GLYMA_01G028900 – ATP citrate synthase, Glycine max [I1J574]

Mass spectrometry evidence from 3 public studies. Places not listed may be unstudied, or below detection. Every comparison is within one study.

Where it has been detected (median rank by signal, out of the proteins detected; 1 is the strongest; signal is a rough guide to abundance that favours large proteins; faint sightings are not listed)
* tofu; rank 750 of 1300 (1 study)
* leaf; rank 2600 of 7200 (1 study)
* root; rank 2600 of 5500 (1 study)